== Chlorocebus sabaeus CD44 (CD44 molecule (Indian blood group)) ==

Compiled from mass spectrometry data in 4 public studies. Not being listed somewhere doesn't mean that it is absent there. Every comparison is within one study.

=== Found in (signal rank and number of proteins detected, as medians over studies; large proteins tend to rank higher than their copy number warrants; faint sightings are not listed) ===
- COS-7 cells  #680 of 7900 (1 study)
- Vero E6 cells  #750 of 5100 (2 studies, 160 to 1300)
- Vero E6 cells (Chlorocebus sabaeus with Severe acute respiratory syndrome coronavirus 2)  #1200 of 4400 (3 studies, 290 to 2200)